At1g76010 (Uncharacterized protein At1g76010), Arabidopsis thaliana

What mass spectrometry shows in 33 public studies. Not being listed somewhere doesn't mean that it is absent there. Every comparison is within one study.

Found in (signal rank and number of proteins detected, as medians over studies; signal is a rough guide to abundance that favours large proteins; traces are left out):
  root	rank 650 of 7100 (2 studies, 640 to 660)
  cultured cells	rank 930 of 4700 (2 studies, 630 to 1200)
  embryo	rank 630 of 1900 (1 study)
  seedling	rank 1000 of 4000 (11 studies, middle half 930 to 1800)
  whole plant	rank 1200 of 4600 (5 studies, 510 to 1400)
  rosette	rank 880 of 2500 (1 study)
  seedling (Arabidopsis thaliana with Actinacidiphila bryophytorum)	rank 900 of 2400 (1 study)
  shoot	rank 1400 of 4700 (2 studies, 1300 to 1400)
  seedling (Arabidopsis thaliana with Actinacidiphila cocklensis)	rank 990 of 2400 (1 study)
  leaf	rank 1500 of 2900 (4 studies, 1000 to 1700)
  leaf epidermis (Arabidopsis thaliana with Fusarium graminearum)	rank 2400 of 3600 (1 study)

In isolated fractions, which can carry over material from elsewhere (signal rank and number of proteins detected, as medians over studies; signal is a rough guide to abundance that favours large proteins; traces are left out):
  leaf, cell wall	rank 160 of 2300 (1 study)
  root, plasma membrane	rank 430 of 4800 (1 study)

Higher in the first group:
  150 mM NaCl for 2 days vs untreated, in Col-0, in seedlings of Arabidopsis thaliana Col-0: 2.2x (n=3)

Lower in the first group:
  24 h white light vs 0 h (etiolated), in whole seedlings of Arabidopsis thaliana Col-0 grown 3 days in the dark: 1.7x (n=3)
  72 h white light vs 0 h (etiolated), in whole seedlings of Arabidopsis thaliana Col-0 grown 3 days in the dark: 1.5x (n=3)
  96 h white light vs 0 h (etiolated), in whole seedlings of Arabidopsis thaliana Col-0 grown 3 days in the dark: 1.7x (n=3)
  carbon starvation vs control with carbon, in Arabidopsis thaliana Col-0 plants: 3.9x (n=4)
  carbon starvation vs control with carbon, in atg5 knockout, in Arabidopsis thaliana plants: 1.6x (n=4)
  carbon starvation vs control with carbon, in atg8 nine-gene mutant, in Arabidopsis thaliana plants: 1.9x (n=4)

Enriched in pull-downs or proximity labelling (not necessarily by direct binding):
  AtGRP7 RNA-bait pull-down vs empty beads, in pull-downs with beads from nucleoplasmic protein extract of Arabidopsis thaliana: 5.4x (n=4)
  GFP-AGO1 pull-down vs Col-0 (no GFP) control pull-down, both after 1 h at 37°C, in anti-GFP pull-downs from Arabidopsis thaliana seedlings: 3.4x (n=4)
  AtGRP7 RNA bait pull-down vs empty beads, in AtGRP7 RNA-bait pull-downs from nuclear protein extract of Arabidopsis thaliana seedlings vs empty-bead pull-downs from nuclear protein extract of Arabidopsis thaliana seedlings: quantified only in AtGRP7 RNA bait (n=4)
  ACINUS-TurboID vs TurboID-YFP control, in streptavidin pull-downs from 10-day-old Arabidopsis thaliana seedlings: 5.8x (n=3)
  PININ-TurboID vs TurboID-YFP control, in streptavidin pull-downs from 10-day-old Arabidopsis thaliana seedlings: 3.3x (n=3)
  SR45-TurboID vs TurboID-YFP control, in streptavidin pull-downs from 10-day-old Arabidopsis thaliana seedlings: 6x (n=3)
  RSB-TurboID pull-down vs YFP-TurboID control, in streptavidin pull-downs from biotin-treated Arabidopsis thaliana seedlings expressing TurboID fusions: 5x (n=3)